## Proteins in blood plasma of wild-type B6CBA mice at 23–24 weeks (rows 1–356 of 1425)

Blood plasma was taken from 23–24-week-old wild-type littermates that served as controls for R6/2 mice, a transgenic model of Huntington's disease carrying an expanded fragment of human huntingtin. These controls received vehicle injections rather than the S1pr1 agonist SEW2871 given to one group of disease-model mice. The plasma was digested directly, without removing albumin or other abundant proteins, so the profile reflects native plasma composition.

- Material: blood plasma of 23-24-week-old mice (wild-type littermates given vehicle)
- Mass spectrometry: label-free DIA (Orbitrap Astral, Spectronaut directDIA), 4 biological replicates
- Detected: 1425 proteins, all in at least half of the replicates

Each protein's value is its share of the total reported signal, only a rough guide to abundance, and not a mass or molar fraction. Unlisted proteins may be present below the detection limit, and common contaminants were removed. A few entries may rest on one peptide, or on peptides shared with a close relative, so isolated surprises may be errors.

Albumin (Alb): 19%; Serotransferrin (Tf): 6%; Alpha-1-antitrypsin 1-1 (Serpina1a): 5.7%; Apolipoprotein A-I (Apoa1): 5.4%; Transthyretin (Ttr): 3.4%; Fibrinogen alpha chain (Fga): 3.3%; Hemoglobin subunit beta-1 (Hbb-b1): 3.2%; Pregnancy zone protein (Pzp): 3.2%; Hemoglobin subunit alpha (Hba): 2.9%; Fibrinogen gamma chain (Fgg): 2.6%; Alpha-1-antitrypsin 1-4 (Serpina1d): 2.3%; Fibrinogen beta chain (Fgb): 2%; Apolipoprotein A-II (Apoa2): 1.9%; Hemopexin (Hpx): 1.7%.
Alpha-1-antitrypsin 1-2 (Serpina1b): 1.6%; Complement C3 (C3): 1.4%; Carboxylesterase 1C (Ces1c): 1.3%; Kininogen 1 (Kng1): 1.2%; Apolipoprotein A-IV (Apoa4): 1%; Beta-globin (Hbb-bs): 0.97%; Murinoglobulin-1 (Mug1): 0.83%; Serine protease inhibitor A3M (Serpina3m): 0.8%; Immunoglobulin heavy constant mu (Ighm): 0.69%; Plasminogen (Plg): 0.65%; Apolipoprotein C-I (Apoc1): 0.59%; Antithrombin-III (Serpinc1): 0.57%; Ig gamma-3 chain C region (Ighg3): 0.54%; Gelsolin (Gsn): 0.53%.
Serine (or cysteine) peptidase inhibitor, clade A, member 1C (Serpina1c): 0.52%; Alpha-2-HS-glycoprotein (Ahsg): 0.51%; Fibronectin (Fn1): 0.51%; Serine (or cysteine) peptidase inhibitor, clade A, member 3K (Serpina3k): 0.51%; Alpha globin 1 (Hba-a1): 0.45%; Alpha-2-antiplasmin (Serpinf2): 0.44%; Alpha-1B-glycoprotein (A1bg): 0.44%; Vitamin D-binding protein (Gc): 0.43%; Hemoglobin subunit beta-2 (Hbb-b2): 0.39%; Corticosteroid-binding globulin (Serpina6): 0.35%; Kininogen 2 (Kng2): 0.35%; Afamin (Afm): 0.35%; Inter alpha-trypsin inhibitor, heavy chain 4 (Itih4): 0.34%; Prothrombin (F2): 0.33%.
Ceruloplasmin (Cp): 0.33%; Immunoglobulin kappa constant (Igkc): 0.32%; Ig gamma-1 chain C region secreted form (Ighg1): 0.31%; Beta-2-glycoprotein 1 (Apoh): 0.29%; Serum paraoxonase/arylesterase 1 (Pon1): 0.29%; Immunoglobulin heavy constant gamma 2C (Ighg2c): 0.28%; Beta-2-microglobulin (B2m): 0.28%; Carboxylic ester hydrolase (Ces1b): 0.27%; Immunoglobulin heavy constant gamma 2B (Ighg2b): 0.27%; Histidine-rich glycoprotein (Hrg): 0.27%; Fetuin-B (Fetub): 0.26%; Carboxypeptidase N subunit 2 (Cpn2): 0.24%; Apolipoprotein E (Apoe): 0.24%; Clusterin (Clu): 0.24%.
Ig kappa chain V-II region 26-10 (P01631): 0.24%; Adiponectin (Adipoq): 0.22%; Alpha-1-acid glycoprotein 1 (Orm1): 0.19%; Plasma protease C1 inhibitor (Serping1): 0.17%; Inter-alpha-trypsin inhibitor heavy chain H2 (Itih2): 0.17%; Complement factor I (Cfi): 0.17%; Protein AMBP (Ambp): 0.17%; Vitronectin (Vtn): 0.16%; Complement C2 (Gm20547): 0.16%; Phosphatidylinositol-glycan-specific phospholipase D (Gpld1): 0.15%; Coagulation factor X (F10): 0.15%; Complement factor H (Cfh): 0.15%; Ig gamma-2A chain C region, A allele (Ighg/Ighg2a): 0.14%; Histocompatibility 2, Q region locus 4 (H2-Q4): 0.14%.
Serum amyloid A-4 protein (Saa4): 0.14%; Retinol-binding protein 4 (Rbp4): 0.13%; Immunoglobulin kappa variable 4-55 (Igkv4-55): 0.13%; Immunoglobulin kappa variable 12-44 (Igkv12-44): 0.12%; Complement factor D (Cfd): 0.12%; Apolipoprotein C-III (Apoc3): 0.12%; Glutathione peroxidase 3 (Gpx3): 0.1%; Inter-alpha-trypsin inhibitor heavy chain H1 (Itih1): 0.1%; Ig alpha chain C region (P01878): 0.1%; Interleukin-1 receptor accessory protein (Il1rap): 0.098%; Immunoglobulin kappa variable 6-17 (Igkv6-17): 0.096%; Immunoglobulin kappa variable 5-39 (Igkv5-39): 0.095%; Ig lambda-1 chain V region (Iglv1): 0.093%; H-2 class I histocompatibility antigen, Q10 alpha chain (H2-Q10): 0.092%.
Serine (or cysteine) peptidase inhibitor, clade A, member 3N (Serpina3n): 0.09%; Zinc-alpha-2-glycoprotein (Azgp1): 0.09%; Carbonic anhydrase 2 (Ca2): 0.089%; Inhibitor of carbonic anhydrase (Inhca): 0.088%; Apolipoprotein M (Apom): 0.088%; Immunoglobulin heavy variable 1-31 (Ighv1-31): 0.088%; Ig kappa chain V-V region HP 124E1 (P01647): 0.088%; Vomeronasal type-1 receptor (Vmn1r87): 0.085%; Leukemia inhibitory factor receptor (Lifr): 0.083%; Immunoglobulin heavy variable 1-82 (Ighv1-82): 0.083%; Immunoglobulin heavy variable 6-3 (Ighv6-3): 0.082%; Immunoglobulin kappa variable 4-58 (Igkv4-58): 0.08%; Inositol polyphosphate-4-phosphatase type I A (Inpp4a): 0.076%; Apolipoprotein N (Apon): 0.074%.
Serum amyloid P-component (Apcs): 0.071%; CD5 antigen-like (Cd5l): 0.068%; Sulfhydryl oxidase 1 (Qsox1): 0.066%; Coagulation factor XII (F12): 0.065%; Insulin-like growth factor-binding protein complex acid labile subunit (Igfals): 0.065%; Carboxypeptidase N catalytic chain (Cpn1): 0.063%; Inter-alpha-trypsin inhibitor heavy chain H3 (Itih3): 0.062%; Sucrase-isomaltase, intestinal (Mgam): 0.061%; Immunoglobulin kappa variable 6-15 (Igkv6-15): 0.058%; Extracellular matrix protein 1 (Ecm1): 0.058%; Mannose-binding protein C (Mbl2): 0.058%; Immunoglobulin kappa chain variable 8-27 (Igkv8-27): 0.057%; Immunoglobulin kappa chain variable 8-24 (Igkv8-24): 0.057%; Immunoglobulin J chain (Jchain): 0.056%.
Heparin cofactor 2 (Serpind1): 0.055%; Immunoglobulin heavy variable 3-5 (Ighv3-5): 0.055%; Ig kappa chain V-III region PC 3741/TEPC 111 (P01660): 0.055%; Immunoglobulin kappa variable 12-46 (Igkv12-46): 0.055%; Ig heavy chain V-III region J606 (P01801): 0.053%; Complement C5 (C5): 0.053%; Apolipoprotein B-100 (Apob): 0.053%; Immunoglobulin kappa variable 1-135 (Igkv1-135): 0.053%; Apolipoprotein C-IV (Apoc4): 0.05%; Leucine-rich HEV glycoprotein (Lrg1): 0.05%; Lumican (Lum): 0.05%; Interferon-related developmental regulator 1 (Ifrd1): 0.049%; Immunoglobulin kappa variable 14-126 (Igkv14-126): 0.048%; Mannose-binding protein A (Mbl1): 0.048%.
Integrin alpha-L (Itgal): 0.047%; Phosphatidylcholine-sterol acyltransferase (Lcat): 0.047%; Clathrin heavy chain linker domain-containing protein 1 (Clhc1): 0.047%; Immunoglobulin heavy variable 8-13 (Ighv8-13): 0.045%; Immunoglobulin heavy variable 14-1 (Ighv14-1): 0.045%; Parvalbumin alpha (Pvalb): 0.045%; Actin, cytoplasmic 1 (Actb): 0.045%; Angiotensinogen (Agt): 0.045%; Apolipoprotein D (Apod): 0.044%; Immunoglobulin kappa variable 5-48 (Igkv5-48): 0.044%; Alpha-1-acid glycoprotein 2 (Orm2): 0.043%; Immunoglobulin heavy variable 1-37 (Ighv1-37): 0.043%; Immunoglobulin kappa chain variable 5-43 (Igkv5-43): 0.043%; Immunoglobulin kappa chain variable 14-100 (Igkv14-100): 0.043%.
Hepatocyte growth factor activator serine protease (Hgfac): 0.041%; Immunoglobulin kappa variable 8-28 (Igkv8-28): 0.041%; Signal recognition particle subunit SRP68 (Srp68): 0.04%; Major urinary protein 2 (Mup2): 0.04%; Ig kappa chain V-V region L6 (Igkv14-111): 0.04%; Coagulation factor XIII A chain (F13a1): 0.038%; Selenoprotein P (Selenop): 0.038%; NF-kappa-B inhibitor zeta (Nfkbiz): 0.037%; C4b-binding protein (C4bpa): 0.037%; Ig kappa chain V-III region 50S10.1 (P03977): 0.036%; Vesicle transport protein SEC20 (Bnip1): 0.036%; Carboxypeptidase B2 (Cpb2): 0.035%; Lon protease homolog, mitochondrial (Lonp1): 0.035%; Coagulation factor XIII B chain (F13b): 0.035%.
Immunoglobulin kappa chain variable 4-70 (Igkv4-70): 0.034%; Fatty acid-binding protein, adipocyte (Fabp4): 0.033%; Immunoglobulin kappa chain variable 2-137 (Igkv2-137): 0.033%; Immunoglobulin kappa chain variable 12-41 (Igkv12-41): 0.033%; Properdin (Cfp): 0.033%; Ig kappa chain V-III region PC 2880/PC 1229 (P01654): 0.033%; Transferrin (Trf): 0.032%; Voltage-dependent calcium channel subunit alpha-2/delta-2 (Cacna2d2): 0.032%; Protein unc-13 homolog D (Unc13d): 0.032%; Fibulin-1 (Fbln1): 0.031%; Plasma kallikrein (Klkb1): 0.031%; Nuclear mitotic apparatus protein 1 (Numa1): 0.03%; Phospholipid transfer protein (Pltp): 0.03%; Immunoglobulin kappa variable 6-32 (Igkv6-32): 0.03%.
N-acetylmuramoyl-L-alanine amidase (Pglyrp2): 0.03%; Immunoglobulin heavy variable 10-1 (Ighv10-1): 0.028%; NACHT, LRR and PYD domains-containing protein 1b allele 2 (Nlrp1b/Nlrp1a): 0.028%; Complement C1s-1 subcomponent (C1s1): 0.028%; Protein Z-dependent protease inhibitor (Serpina10): 0.028%; Secreted phosphoprotein 24 (Spp2): 0.028%; Ficolin-1 (Fcn1): 0.028%; Immunoglobulin kappa variable 6-13 (Igkv6-13): 0.027%; Immunoglobulin heavy variable V1-11 (Ighv1-11): 0.027%; Complement component C9 (C9): 0.026%; Immunoglobulin kappa chain variable 19-93 (Igkv19-93): 0.025%; Mannosyl-oligosaccharide 1,2-alpha-mannosidase IA (Man1a1): 0.025%; Carboxypeptidase Q (Cpq): 0.025%; Major urinary protein 1 (Mup1): 0.025%.
Ig lambda-1 chain C region (Iglc1): 0.025%; Creatine kinase M-type (Ckm): 0.025%; Complement C4-B (C4b): 0.024%; Ig heavy chain V region 914 (P18527): 0.024%; Pigment epithelium-derived factor (Serpinf1): 0.024%; Immunoglobulin kappa chain variable 6-29 (Igkv6-29): 0.023%; Ig heavy chain V region 6.96 (P18528): 0.023%; Immunoglobulin kappa variable 16-104 (Igkv16-104): 0.023%; Immunoglobulin kappa variable 4-57 (Igkv4-57): 0.022%; Complement component C8 gamma chain (C8g): 0.022%; Adipocyte plasma membrane-associated protein (Apmap): 0.022%; Ig lambda-2 chain C region (Iglc2): 0.021%; Complement factor H-related 4 (Cfhr4): 0.021%; Peroxiredoxin-2 (Prdx2): 0.02%.
Ubiquitin-like modifier-activating enzyme 1 (Uba1): 0.02%; Immunoglobulin kappa variable 6-14 (Igkv6-14): 0.02%; Coagulation factor V (F5): 0.02%; Carboxylic ester hydrolase (Ces1a): 0.02%; Ig kappa chain V-III region PC 6684 (P01670): 0.02%; Ig kappa chain V-V region HP 123E6 (P01646): 0.02%; Apolipoprotein C-II (Apoc2): 0.02%; Immunoglobulin heavy variable 5-9 (Ighv5-9): 0.02%; Complement C1q subcomponent subunit A (C1qa): 0.019%; Vitamin K-dependent protein Z (Proz): 0.019%; Macrophage colony-stimulating factor 1 receptor (Csf1r): 0.019%; Immunoglobulin kappa variable 1-110 (Igkv1-110): 0.018%; Ig kappa chain V-II region 17S29.1 (P03976): 0.018%; Complement component C8 alpha chain (C8a): 0.018%.
Immunoglobulin kappa chain variable 13-84 (Igkv13-84): 0.018%; Platelet glycoprotein Ib alpha chain (Gp1ba): 0.018%; Immunoglobulin kappa chain variable 9-124 (Igkv9-124): 0.017%; Epidermal growth factor receptor (Egfr): 0.017%; Immunoglobulin kappa chain variable 13-85 (Igkv13-85): 0.017%; Tyrosine-protein kinase receptor UFO (Axl): 0.017%; Extracellular superoxide dismutase [Cu-Zn] (Sod3): 0.017%; Immunoglobulin heavy variable 7-3 (Ighv7-3): 0.017%; Immunoglobulin kappa chain variable 9-120 (Igkv9-120): 0.017%; Glycosylation-dependent cell adhesion molecule 1 (Glycam1): 0.016%; Dynactin subunit 3 (Dctn3): 0.016%; Complement C1q subcomponent subunit C (C1qc): 0.016%; Immunoglobulin heavy variable 7-1 (Ighv7-1): 0.016%; Mannan-binding lectin serine protease 1 (Masp1): 0.015%.
Ig heavy chain Mem5 (P84751): 0.015%; Immunoglobulin kappa variable 3-7 (Igkv3-7): 0.015%; Mannan-binding lectin serine protease 2 (Masp2): 0.015%; Alpha-amylase 1 (Amy1): 0.015%; Ig lambda-3 chain C region (Iglc3): 0.015%; Carbonic anhydrase 3 (Ca3): 0.015%; Expressed sequence AI182371 (AI182371): 0.015%; Cholinesterase (Bche): 0.014%; von Willebrand factor (Vwf): 0.014%; Ig kappa chain V-III region PC 7175 (P01671): 0.014%; Immunoglobulin kappa variable 8-16 (Igkv8-16): 0.014%; Immunoglobulin kappa variable 4-63 (Igkv4-63): 0.014%; Peptidase inhibitor 16 (Pi16): 0.014%; Hemoglobin subunit epsilon-Y2 (Hbb-y): 0.014%.
Factor VII-activating protease (Habp2): 0.014%; Pyruvate kinase PKM (Pkm): 0.013%; Complement C2 (C2): 0.013%; Immunoglobulin kappa variable 8-19 (Igkv8-19): 0.013%; E3 ubiquitin-protein ligase UBR5 (Ubr5): 0.013%; Lysine-specific demethylase 5A (Kdm5a): 0.013%; Immunoglobulin kappa chain variable 1-122 (Igkv1-122): 0.013%; Vitamin K-dependent protein C (Proc): 0.013%; Vitamin K-dependent protein S (Pros1): 0.013%; B-TFIID TATA-box binding protein associated factor 1 (Btaf1): 0.013%; Gasdermin-C (Gsdmc): 0.013%; Immunoglobulin kappa variable 4-57-1 (Igkv4-57-1): 0.012%; Myoglobin (Mb): 0.012%; Pyrethroid hydrolase Ces2a (Ces2a): 0.012%.
Immunoglobulin kappa variable 8-21 (Igkv8-21): 0.012%; Superoxide dismutase [Cu-Zn] (Sod1): 0.012%; ADAMTS-like protein 4 (Adamtsl4): 0.011%, detected in 3 of 4; Complement component C7 (C7): 0.011%; Biotinidase (Btd): 0.011%; Cathepsin B (Ctsb): 0.011%; C-reactive protein (Crp): 0.011%; Thyroxine-binding globulin (Serpina7): 0.011%; Glyceraldehyde-3-phosphate dehydrogenase (Gapdh): 0.011%; Immunoglobulin heavy variable 11-1 (Ighv11-1): 0.011%; Platelet-activating factor acetylhydrolase (Pla2g7): 0.011%; Immunoglobulin kappa variable 17-121 (Igkv17-121): 0.011%; Ig heavy chain V region 102 (Ighv1-74): 0.011%; Immunoglobulin kappa variable 1-117 (Igkv1-117): 0.01%.
Coagulation factor VII (F7): 0.01%; ORC ubiquitin ligase 1 (Obi1): 0.01%; Ig kappa chain V-VI region XRPC 44 (P01675): 0.01%; Fatty acid-binding protein, heart (Fabp3): 0.01%; Glutathione S-transferase omega-1 (Gsto1): 0.01%; Peptidyl-prolyl cis-trans isomerase A (Ppia): 0.0099%; Vascular endothelial growth factor receptor 3 (Flt4): 0.0097%; Ig kappa chain V-II region 2S1.3 (P01629): 0.0096%; Immunoglobulin heavy variable 1-15 (Ighv1-15): 0.0096%; Immunoglobulin heavy variable 5-16 (Ighv5-16): 0.0093%; Carbonic anhydrase 1 (Ca1): 0.0093%; Hepcidin-2 (Hamp2): 0.0092%; Periostin, osteoblast specific factor (Postn): 0.0091%; Vascular cell adhesion protein 1 (Vcam1): 0.0091%.
Actin, aortic smooth muscle (Acta2): 0.0089%; Immunoglobulin kappa chain variable 8-30 (Igkv8-30): 0.0088%; Complement component C8 beta chain (C8b): 0.0087%; Malate dehydrogenase, cytoplasmic (Mdh1): 0.0085%; Murinoglobulin-2 (Mug2): 0.0084%; Insulin-like growth factor-binding protein 4 (Igfbp4): 0.0084%; Lysozyme C-2 (Lyz2): 0.0084%; Immunoglobulin heavy variable 1-47 (Ighv1-47): 0.0082%; TEX13 family member D (Tex13d): 0.0081%; Axin interactor, dorsalization-associated protein (Aida): 0.008%; Immunoglobulin heavy variable 1-78 (Ighv1-78): 0.008%; Ig heavy chain V region 441 (P01806): 0.008%; Interferon alpha/beta receptor 2 (Ifnar2): 0.0078%; Thrombospondin-4 (Thbs4): 0.0078%.
Coagulation factor IX (F9): 0.0078%; Lysosomal alpha-mannosidase (Man2b1): 0.0077%; Complement C1q subcomponent subunit B (C1qb): 0.0076%; Immunoglobulin kappa variable 10-94 (Igkv10-94): 0.0076%; Cytochrome c, somatic (Cycs): 0.0074%; Complement factor H-related 2 (Cfhr2): 0.0073%; Immunoglobulin kappa variable 12-98 (Igkv12-98): 0.0073%; Alpha-1-antitrypsin 1-5 (Serpina1e): 0.0073%; Cathepsin E (Ctse): 0.0072%; L-lactate dehydrogenase A chain (Ldha): 0.0072%; Immunoglobulin kappa variable 4-81 (Igkv4-81): 0.0071%; Ig heavy chain V region AMPC1 (P01803): 0.0071%; Flavin reductase (NADPH) (Blvrb): 0.007%; Ig kappa chain V-III region ABPC 22/PC 9245 (P01662): 0.0069%.
Proteasome subunit alpha type-5 (Psma5): 0.0069%; Hepatic triacylglycerol lipase (Lipc): 0.0068%; Alpha-enolase (Eno1): 0.0067%; Immunoglobulin kappa variable 3-3 (Igkv3-3): 0.0066%; Prenylcysteine oxidase 1 (Pcyox1): 0.0065%; Acyl-CoA-binding protein (Dbi): 0.0065%; Cystatin E/M (Cst6): 0.0064%; Alpha-2-macroglobulin-P (A2m): 0.0064%; Transferrin receptor protein 1 (Tfrc): 0.0064%; Collectin-11 (Colec11): 0.0063%; Nucleoside diphosphate kinase A (Nme1): 0.0063%; Tetranectin (Clec3b): 0.0063%; Cystatin-C (Cst3): 0.0062%; Keratinocyte differentiation-associated protein (Krtdap): 0.0062%.
FERM and PDZ domain-containing protein 1 (Frmpd1): 0.0061%; UPF0688 protein C1orf174 homolog (Q80WR5): 0.0061%; Complement component C6 (C6): 0.006%; Immunoglobulin heavy variable 5-17 (Ighv5-17): 0.006%; Phosphoglycerate mutase 2 (Pgam2): 0.006%; Prosaposin (Psap): 0.0059%; SPARC-like protein 1 (Sparcl1): 0.0059%; Pyrethroid hydrolase Ces2e (Ces2e): 0.0059%; Immunoglobulin heavy variable 14-4 (Ighv14-4): 0.0059%; Pantetheinase (Vnn1): 0.0058%; Transforming growth factor-beta-induced protein ig-h3 (Tgfbi): 0.0058%; Angiotensin-converting enzyme (Ace): 0.0058%; Hepatocyte growth factor-like protein (Mst1): 0.0058%; Immunoglobulin kappa variable 4-53 (Igkv4-53): 0.0057%.
Fructose-bisphosphate aldolase A (Aldoa): 0.0057%; Insulin-like growth factor-binding protein 3 (Igfbp3): 0.0057%; Transcobalamin-2 (Tcn2): 0.0057%; Phosphoglycerate kinase 1 (Pgk1): 0.0057%; FYVE, RhoGEF and PH domain-containing protein 2 (Fgd2): 0.0055%; Immunoglobulin heavy variable V1-5 (Ighv1-5): 0.0055%; Ig kappa chain V-V region MOPC 149 (P01636): 0.0055%; Immunoglobulin kappa variable 8-26 (Igkv8-26): 0.0054%; Major urinary protein 17 (Mup17): 0.0054%; Immunoglobulin kappa variable 4-68 (Igkv4-68): 0.0054%; Lysosome-associated membrane glycoprotein 2 (Lamp2): 0.0054%; Protein S100-A6 (S100a6): 0.0054%; Immunoglobulin kappa chain variable 4-72 (Igkv4-72): 0.0054%; Triosephosphate isomerase (Tpi1): 0.0054%.
Complement C1r-A subcomponent (C1ra): 0.0053%; Striated muscle-specific serine/threonine-protein kinase (Speg): 0.0053%; Major urinary protein 25 (Mup3): 0.0053%; Immunoglobulin heavy variable V6-5 (Ighv6-5): 0.0053%; Immunoglobulin heavy variable 9-4 (Ighv9-4): 0.0052%; Cathepsin S (Ctss): 0.0052%.

The most abundant proteins are the classic liver-secreted plasma components: albumin, transferrin, several alpha-1-antitrypsin paralogs (mice carry multiple Serpina1 genes), apolipoproteins, fibrinogen chains, complement C3 and protease inhibitors such as pregnancy zone protein and murinoglobulin-1. Carboxylesterase 1C is normally secreted into mouse plasma. Hemoglobin chains rank highly, which points to some red-cell lysis or carry-over during blood collection. Values are each protein's share of the total measured intensity, not absolute amounts.